H16_B1405 (Carboxymuconolactone decarboxylase family protein), Cupriavidus necator [Q0K1D0]

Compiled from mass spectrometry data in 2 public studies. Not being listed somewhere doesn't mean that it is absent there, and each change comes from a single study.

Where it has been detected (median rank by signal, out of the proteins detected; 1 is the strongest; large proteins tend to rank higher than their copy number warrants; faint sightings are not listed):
• cultured cells: #590 of 3100 (2 studies, 590 to 600)

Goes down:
• Cupriavidus necator H16 cells from substrate-limited chemostats; dilution rate 0.25 per h vs 0.05 per h, both fructose-limited: 8.7x (n=4)
• Cupriavidus necator H16 cells from substrate-limited chemostats; dilution rate 0.25 per h vs 0.05 per h, both formate-limited: 6.8x (n=4)